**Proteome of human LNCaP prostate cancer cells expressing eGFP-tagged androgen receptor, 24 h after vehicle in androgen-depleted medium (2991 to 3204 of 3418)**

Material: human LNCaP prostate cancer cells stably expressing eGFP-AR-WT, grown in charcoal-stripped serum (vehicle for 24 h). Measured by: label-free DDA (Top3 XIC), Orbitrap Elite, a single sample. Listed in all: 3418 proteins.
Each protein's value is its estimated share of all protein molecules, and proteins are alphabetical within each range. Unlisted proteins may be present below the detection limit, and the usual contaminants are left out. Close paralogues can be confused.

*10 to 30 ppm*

| symbol | accession | description |
| --- | --- | --- |
| AGO2 | Q9UKV8 | Protein argonaute-2 |
| DRG2 | P55039 | Developmentally-regulated GTP-binding protein 2 |
| EPB41L4B | Q9H329 | Band 4.1-like protein 4B |
| ISOC1 | Q96CN7 | Isochorismatase domain-containing protein 1 |
| LDLR | P01130 | Low-density lipoprotein receptor |
| LYN | P07948 | Tyrosine-protein kinase Lyn |
| MORC2 | Q9Y6X9 | ATPase MORC2 |
| MRPL10 | Q7Z7H8 | Large ribosomal subunit protein uL10m |
| MRPS28 | Q9Y2Q9 | Small ribosomal subunit protein bS1m |
| MRTFB | Q9ULH7 | Myocardin-related transcription factor B |
| NOP9 | Q86U38 | Nucleolar protein 9 |
| POLRMT | O00411 | DNA-directed RNA polymerase, mitochondrial |
| PTK7 | Q13308 | Inactive tyrosine-protein kinase 7 |
| RBM12B | Q8IXT5 | RNA-binding protein 12B |
| SLC30A9 | Q6PML9 | Proton-coupled zinc antiporter SLC30A9, mitochondrial |
| TAOK1 | Q7L7X3 | Serine/threonine-protein kinase TAO1 |
| TBPL1 | P62380 | TATA box-binding protein-like 1 |
| TJP2 | Q9UDY2 | Tight junction protein 2 |
| TP53RK | Q96S44 | EKC/KEOPS complex subunit TP53RK |

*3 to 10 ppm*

| gene | accession | protein name |
| --- | --- | --- |
| AAMDC | Q9H7C9 | Mth938 domain-containing protein |
| ACOT8 | O14734 | Acyl-coenzyme A thioesterase 8 |
| ADARB1 | P78563 | Double-stranded RNA-specific editase 1 |
| AK6 | Q9Y3D8 | Adenylate kinase isoenzyme 6 |
| APIP | Q96GX9 | Methylthioribulose-1-phosphate dehydratase |
| ARID4B | Q4LE39 | AT-rich interactive domain-containing protein 4B |
| ARL1 | P40616 | ADP-ribosylation factor-like protein 1 |
| ARL8A | Q96BM9 | ADP-ribosylation factor-like protein 8A |
| ASCC3 | Q8N3C0 | Activating signal cointegrator 1 complex subunit 3 |
| ATG4B | Q9Y4P1 | Cysteine protease ATG4B |
| ATG7 | O95352 | Ubiquitin-like modifier-activating enzyme ATG7 |
| BCAP29 | Q9UHQ4 | B-cell receptor-associated protein 29 |
| BID | P55957 | BH3-interacting domain death agonist |
| BORCS6 | Q96GS4 | BLOC-1-related complex subunit 6 |
| BRD7 | Q9NPI1 | Bromodomain-containing protein 7 |
| BUB1B | O60566 | Mitotic checkpoint serine/threonine-protein kinase BUB1 beta |
| CAMK1 | Q14012 | Calcium/calmodulin-dependent protein kinase type 1 |
| CAMSAP3 | Q9P1Y5 | Calmodulin-regulated spectrin-associated protein 3 |
| CCDC137 | Q6PK04 | Coiled-coil domain-containing protein 137 |
| CCDC186 | Q7Z3E2 | Coiled-coil domain-containing protein 186 |
| CCDC85C | A6NKD9 | Coiled-coil domain-containing protein 85C |
| CCNK | O75909 | Cyclin-K |
| CCNT1 | O60563 | Cyclin-T1 |
| CDC42BPA | Q5VT25 | Serine/threonine-protein kinase MRCK alpha |
| CDK4 | P11802 | Cyclin-dependent kinase 4 |
| CDKN1B | P46527 | Cyclin-dependent kinase inhibitor 1B |
| CGN | Q9P2M7 | Cingulin |
| CHAF1A | Q13111 | Chromatin assembly factor 1 subunit A |
| CHD3 | Q12873 | Chromodomain-helicase-DNA-binding protein 3 |
| CHMP2B | Q9UQN3 | Charged multivesicular body protein 2b |
| CIAO2B | Q9Y3D0 | Cytosolic iron-sulfur assembly component 2B |
| CISD1 | Q9NZ45 | CDGSH iron-sulfur domain-containing protein 1 |
| CNN2 | Q99439 | Calponin-2 |
| CRNKL1 | Q9BZJ0 | Crooked neck-like protein 1 |
| CTNNBL1 | Q8WYA6 | Beta-catenin-like protein 1 |
| CUSTOS | Q96C57 | Protein CUSTOS |
| DCAF8 | Q5TAQ9 | DDB1- and CUL4-associated factor 8 |
| DDX28 | Q9NUL7 | Probable ATP-dependent RNA helicase DDX28 |
| DDX31 | Q9H8H2 | ATP-dependent DNA helicase DDX31 |
| DENND10 | Q8TCE6 | DENN domain-containing protein 10 |
| DHX38 | Q92620 | Pre-mRNA-splicing factor ATP-dependent RNA helicase PRP16 |
| DMAC2L | Q99766 | ATP synthase subunit s, mitochondrial |
| DNAJC21 | Q5F1R6 | DnaJ homolog subfamily C member 21 |
| DNAJC30 | Q96LL9 | DnaJ homolog subfamily C member 30, mitochondrial |
| DPP9 | Q86TI2 | Dipeptidyl peptidase 9 |
| EDC3 | Q96F86 | Enhancer of mRNA-decapping protein 3 |
| EHD3 | Q9NZN3 | EH domain-containing protein 3 |
| EIF2B2 | P49770 | Translation initiation factor eIF2B subunit beta |
| EMSY | Q7Z589 | BRCA2-interacting transcriptional repressor EMSY |
| ENO2 | P09104 | Gamma-enolase |
| ENPP4 | Q9Y6X5 | Bis(5'-adenosyl)-triphosphatase ENPP4 |
| ESRP1 | Q6NXG1 | Epithelial splicing regulatory protein 1 |
| EXOC4 | Q96A65 | Exocyst complex component 4 |
| FAHD2A | Q96GK7 | Oxaloacetate tautomerase FAHD2A, mitochondrial |
| FAM169A | Q9Y6X4 | Soluble lamin-associated protein of 75 kDa |
| FAM177A1 | Q8N128 | Protein FAM177A1 |
| FASTK | Q14296 | Fas-activated serine/threonine kinase |
| FERMT2 | Q96AC1 | Fermitin family homolog 2 |
| FMR1 | Q06787 | Fragile X messenger ribonucleoprotein 1 |
| FNBP4 | Q8N3X1 | Formin-binding protein 4 |
| FNDC3A | Q9Y2H6 | Fibronectin type-III domain-containing protein 3A |
| FOXK1 | P85037 | Forkhead box protein K1 |
| FRYL | O94915 | Protein furry homolog-like |
| GAGE2A | Q6NT46 | G antigen 2A |
| GEMIN5 | Q8TEQ6 | Gem-associated protein 5 |
| GNG12 | Q9UBI6 | Guanine nucleotide-binding protein G(I)/G(S)/G(O) subunit gamma-12 |
| GPATCH4 | Q5T3I0 | G patch domain-containing protein 4 |
| GPN1 | Q9HCN4 | GPN-loop GTPase 1 |
| GRHL2 | Q6ISB3 | Grainyhead-like protein 2 homolog |
| GRIPAP1 | Q4V328 | GRIP1-associated protein 1 |
| GRWD1 | Q9BQ67 | Glutamate-rich WD repeat-containing protein 1 |
| GSK3A | P49840 | Glycogen synthase kinase-3 alpha |
| GTF2F2 | P13984 | General transcription factor IIF subunit 2 |
| GTPBP1 | O00178 | GTP-binding protein 1 |
| H3C15 | Q71DI3 | Histone H3.2 |
| HEXIM1 | O94992 | Protein HEXIM1 |
| HSDL1 | Q3SXM5 | Inactive hydroxysteroid dehydrogenase-like protein 1 |
| IGF2BP3 | O00425 | Insulin-like growth factor 2 mRNA-binding protein 3 |
| INTS13 | Q9NVM9 | Integrator complex subunit 13 |
| INTS6 | Q9UL03 | Integrator complex subunit 6 |
| INTS9 | Q9NV88 | Integrator complex subunit 9 |
| IRF2BP2 | Q7Z5L9 | Interferon regulatory factor 2-binding protein 2 |
| IRF3 | Q14653 | Interferon regulatory factor 3 |
| JAGN1 | Q8N5M9 | Protein jagunal homolog 1 |
| KDM2A | Q9Y2K7 | Lysine-specific demethylase 2A |
| KIFBP | Q96EK5 | KIF-binding protein |
| KRAS | P01116 | GTPase KRas |
| LAMTOR3 | Q9UHA4 | Ragulator complex protein LAMTOR3 |
| LANCL1 | O43813 | Glutathione S-transferase LANCL1 |
| LEO1 | Q8WVC0 | RNA polymerase-associated protein LEO1 |
| LGALSL | Q3ZCW2 | Galectin-related protein |
| LONP2 | Q86WA8 | Lon protease homolog 2, peroxisomal |
| LRRC57 | Q8N9N7 | Leucine-rich repeat-containing protein 57 |
| LTV1 | Q96GA3 | Protein LTV1 homolog |
| MAGEA3 | P43357 | Melanoma-associated antigen 3 |
| MAP7D1 | Q3KQU3 | MAP7 domain-containing protein 1 |
| MDN1 | Q9NU22 | Midasin |
| MED29 | Q9NX70 | Mediator of RNA polymerase II transcription subunit 29 |
| MEPCE | Q7L2J0 | 7SK snRNA methylphosphate capping enzyme |
| METTL13 | Q8N6R0 | eEF1A lysine and N-terminal methyltransferase |
| MOB4 | Q9Y3A3 | MOB-like protein phocein |
| MPDU1 | O75352 | Mannose-P-dolichol utilization defect 1 protein |
| MPG | P29372 | DNA-3-methyladenine glycosylase |
| MRPL48 | Q96GC5 | Large ribosomal subunit protein mL48 |
| MRPS34 | P82930 | Small ribosomal subunit protein mS34 |
| MT1X | P80297 | Metallothionein-1X |
| MTIF2 | P46199 | Translation initiation factor IF-2, mitochondrial |
| NAXD | Q8IW45 | ATP-dependent (S)-NAD(P)H-hydrate dehydratase |
| NBN | O60934 | Nibrin |
| NCAPG | Q9BPX3 | Condensin complex subunit 3 |
| NDUFA11 | Q86Y39 | NADH dehydrogenase [ubiquinone] 1 alpha subcomplex subunit 11 |
| NELFE | P18615 | Negative elongation factor E |
| NF1 | P21359 | Neurofibromin |
| NFYA | P23511 | Nuclear transcription factor Y subunit alpha |
| NMD3 | Q96D46 | 60S ribosomal export protein NMD3 |
| NOA1 | Q8NC60 | Nitric oxide-associated protein 1 |
| NOB1 | Q9ULX3 | RNA-binding protein NOB1 |
| NOVA1 | P51513 | RNA-binding protein Nova-1 |
| NUBPL | Q8TB37 | Iron-sulfur cluster transfer protein NUBPL |
| PALS1 | Q8N3R9 | Protein PALS1 |
| PDCD2L | Q9BRP1 | Programmed cell death protein 2-like |
| PDK3 | Q15120 | [Pyruvate dehydrogenase (acetyl-transferring)] kinase isozyme 3, mitochondrial |
| PHF14 | O94880 | PHD finger protein 14 |
| PIGW | Q7Z7B1 | Glucosaminyl-phosphatidylinositol-acyltransferase PIGW |
| PLEKHA5 | Q9HAU0 | Pleckstrin homology domain-containing family A member 5 |
| POLR1F | Q3B726 | DNA-directed RNA polymerase I subunit RPA43 |
| POLR2I | P36954 | DNA-directed RNA polymerase II subunit RPB9 |
| POU2F1 | P14859 | POU domain, class 2, transcription factor 1 |
| PRKAR2B | P31323 | cAMP-dependent protein kinase type II-beta regulatory subunit |
| PUS7 | Q96PZ0 | Pseudouridylate synthase 7 homolog |
| QRSL1 | Q9H0R6 | Glutamyl-tRNA(Gln) amidotransferase subunit A, mitochondrial |
| RAB3B | P20337 | Ras-related protein Rab-3B |
| RAB3GAP2 | Q9H2M9 | Rab3 GTPase-activating protein non-catalytic subunit |
| RAB6B | Q9NRW1 | Ras-related protein Rab-6B |
| RALGAPB | Q86X10 | Ral GTPase-activating protein subunit beta |
| RBBP5 | Q15291 | Retinoblastoma-binding protein 5 |
| RBM15B | Q8NDT2 | Putative RNA-binding protein 15B |
| RBM22 | Q9NW64 | Pre-mRNA-splicing factor RBM22 |
| REPS1 | Q96D71 | RalBP1-associated Eps domain-containing protein 1 |
| RIF1 | Q5UIP0 | Telomere-associated protein RIF1 |
| RNF40 | O75150 | E3 ubiquitin-protein ligase BRE1B |
| RPRD1A | Q96P16 | Regulation of nuclear pre-mRNA domain-containing protein 1A |
| RPS19BP1 | Q86WX3 | Active regulator of SIRT1 |
| RRAS2 | P62070 | Ras-related protein R-Ras2 |
| RRM2B | Q7LG56 | Ribonucleoside-diphosphate reductase subunit M2 B |
| SBNO1 | A3KN83 | Protein strawberry notch homolog 1 |
| SCAF8 | Q9UPN6 | SR-related and CTD-associated factor 8 |
| SCLY | Q96I15 | Selenocysteine lyase |
| SF3B6 | Q9Y3B4 | Splicing factor 3B subunit 6 |
| SGPP1 | Q9BX95 | Sphingosine-1-phosphate phosphatase 1 |
| SH2D4A | Q9H788 | SH2 domain-containing protein 4A |
| SHC1 | P29353 | SHC-transforming protein 1 |
| SHOC2 | Q9UQ13 | Leucine-rich repeat protein SHOC-2 |
| SHROOM2 | Q13796 | Protein Shroom2 |
| SLC25A36 | Q96CQ1 | Solute carrier family 25 member 36 |
| SLC30A1 | Q9Y6M5 | Proton-coupled zinc antiporter SLC30A1 |
| SPNS1 | Q9H2V7 | Protein spinster homolog 1 |
| SPOUT1 | Q5T280 | 28S rRNA (uridine-N(3))-methyltransferase |
| SRC | P12931 | Proto-oncogene tyrosine-protein kinase Src |
| SRFBP1 | Q8NEF9 | Serum response factor-binding protein 1 |
| SRGAP2 | O75044 | SLIT-ROBO Rho GTPase-activating protein 2 |
| STXBP1 | P61764 | Syntaxin-binding protein 1 |
| TBC1D5 | Q92609 | TBC1 domain family member 5 |
| TBCC | Q15814 | Tubulin-specific chaperone C |
| TFB2M | Q9H5Q4 | Dimethyladenosine transferase 2, mitochondrial |
| TMEM181 | Q9P2C4 | Transmembrane protein 181 |
| TMEM209 | Q96SK2 | Transmembrane protein 209 |
| TMEM214 | Q6NUQ4 | Transmembrane protein 214 |
| TMEM222 | Q9H0R3 | Transmembrane protein 222 |
| TOE1 | Q96GM8 | Target of EGR1 protein 1 |
| TRAFD1 | O14545 | TRAF-type zinc finger domain-containing protein 1 |
| TRAPPC4 | Q9Y296 | Trafficking protein particle complex subunit 4 |
| TRIM24 | O15164 | Transcription intermediary factor 1-alpha |
| TRMT6 | Q9UJA5 | tRNA (adenine(58)-N(1))-methyltransferase non-catalytic subunit TRM6 |
| TTC27 | Q6P3X3 | Tetratricopeptide repeat protein 27 |
| TUBGCP2 | Q9BSJ2 | Gamma-tubulin complex component 2 |
| TWF2 | Q6IBS0 | Twinfilin-2 |
| UBE2G1 | P62253 | Ubiquitin-conjugating enzyme E2 G1 |
| UBE4B | O95155 | Ubiquitin conjugation factor E4 B |
| UBR5 | O95071 | E3 ubiquitin-protein ligase UBR5 |
| UCK2 | Q9BZX2 | Uridine-cytidine kinase 2 |
| USP19 | O94966 | Ubiquitin carboxyl-terminal hydrolase 19 |
| USP47 | Q96K76 | Ubiquitin carboxyl-terminal hydrolase 47 |
| UTP6 | Q9NYH9 | U3 small nucleolar RNA-associated protein 6 homolog |
| VMP1 | Q96GC9 | Vacuole membrane protein 1 |
| VPS11 | Q9H270 | Vacuolar protein sorting-associated protein 11 homolog |
| VPS18 | Q9P253 | Vacuolar protein sorting-associated protein 18 homolog |
| VPS28 | Q9UK41 | Vacuolar protein sorting-associated protein 28 homolog |
| VPS37A | Q8NEZ2 | Vacuolar protein sorting-associated protein 37A |
| VPS45 | Q9NRW7 | Vacuolar protein sorting-associated protein 45 |
| VPS72 | Q15906 | Vacuolar protein sorting-associated protein 72 homolog |
| WASF2 | Q9Y6W5 | Actin-binding protein WASF2 |
| WASH6P | Q9NQA3 | WAS protein family homolog 6 |
| WDHD1 | O75717 | WD repeat and HMG-box DNA-binding protein 1 |
| WDR7 | Q9Y4E6 | WD repeat-containing protein 7 |